Human cancer cells treated for 24 h with the mitochondrial transcription inhibitor IMT1

Cultured human cancer cells were exposed to IMT1 for 24 hours and compared with untreated cells harvested at the same time. IMT1 is an allosteric inhibitor of POLRMT, the mitochondrial RNA polymerase. POLRMT transcribes mtDNA, which encodes 13 oxidative phosphorylation subunits, the two mitochondrial ribosomal RNAs and 22 tRNAs.

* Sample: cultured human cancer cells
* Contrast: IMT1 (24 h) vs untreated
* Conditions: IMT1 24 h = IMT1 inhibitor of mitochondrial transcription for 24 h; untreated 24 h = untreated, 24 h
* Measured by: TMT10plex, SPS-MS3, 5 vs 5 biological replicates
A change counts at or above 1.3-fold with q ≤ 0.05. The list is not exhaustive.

Of 7066 proteins tested, none was higher and 64 lower in “IMT1 24 h” than in “untreated 24 h”.

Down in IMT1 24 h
* GTPBP10: 6-fold, q=1e-05
* FASTKD2: 5.2-fold, q=0.002
* MRPL16: 5.1-fold, q=0.04
* MRPL11: 5.1-fold, q=0.005
* MRPL30: 3.5-fold, q=0.0002
* SLIRP: 3.4-fold, q=0.001
* MRPS15: 3.3-fold, q=0.002
* TRUB2: 3.2-fold, q=0.002
* MRPL23: 3-fold, q=0.002
* MRPS21: 3-fold, q=0.004
* MRPL13: 3-fold, q=0.001
* ERAL1: 2.9-fold, q=0.001
* MRPS12: 2.8-fold, q=0.003
* MRPL45: 2.8-fold, q=0.0007
* MRPL3: 2.8-fold, q=1e-05
* MRPS35: 2.8-fold, q=0.02
* MRPS30: 2.8-fold, q=0.003
* MRPL54: 2.7-fold, q=0.003
* MRPL51: 2.7-fold, q=0.0001
* MRPS33: 2.6-fold, q=0.02
* MRPS14: 2.6-fold, q=0.0003
* CHCHD1: 2.6-fold, q=0.02
* MRPL17: 2.5-fold, q=0.0005
* MRPL19: 2.5-fold, q=0.001
* RPUSD4: 2.5-fold, q=0.008
* MRPS7: 2.5-fold, q=0.0003
* GADD45GIP1: 2.5-fold, q=0.0002
* MFSD1: 2.5-fold, q=0.03
* MRPL14: 2.4-fold, q=0.0007
* MRPS5: 2.4-fold, q=0.0002
* MRPS11: 2.3-fold, q=0.002
* NDUFS4: 2.3-fold, q=0.02
* MRPL37: 2.3-fold, q=0.0009
* DDX28: 2.2-fold, q=0.002
* LRPPRC: 2.2-fold, q=0.002
* DAP3: 2.2-fold, q=0.002
* MRPL32: 2.2-fold, q=0.03
* MRPL15: 2.2-fold, q=0.0003
* MRPL9: 2.1-fold, q=0.003
* MRPL33: 2.1-fold, q=0.003
* MRPL35: 2.1-fold, q=0.01
* MRPS28: 2.1-fold, q=0.003
* MRPL28: 2.1-fold, q=0.002
* MRPL22: 2-fold, q=0.02
* MRM1: 2-fold, q=0.01
* BDH2: 2-fold, q=0.04
* MRPL4: 2-fold, q=0.002
* MRPL38: 1.9-fold, q=0.004
* MRPS18A: 1.9-fold, q=0.002
* MRPL39: 1.9-fold, q=0.004
* C2orf72: 1.9-fold, q=0.03
* MRPS9: 1.8-fold, q=0.02
* MRPS18B: 1.8-fold, q=0.01
* MRPL58: 1.8-fold, q=0.009
* MRPS31: 1.7-fold, q=0.005
* DHX30: 1.7-fold, q=0.001
* MRPL55: 1.7-fold, q=0.02
* NDUFA7: 1.6-fold, q=0.04
* PTCD3: 1.6-fold, q=0.003
* PTCD1: 1.6-fold, q=0.02
* NDUFA10: 1.6-fold, q=0.005
* MRPL50: 1.6-fold, q=0.05
* NDUFC2/NDUFC2-KCTD14: 1.6-fold, q=0.02
* MRPL24: 1.5-fold, q=0.005

Almost every decreased protein is a mitochondrial ribosome subunit or a factor that processes or modifies mitochondrial RNA, such as FASTKD2, GTPBP10, TRUB2, RPUSD4, ERAL1 and SLIRP. This fits the loss of mitochondrial rRNA and mRNA: ribosomal proteins and RNA-binding proteins that cannot assemble with their RNA are degraded. No protein rises significantly at this point.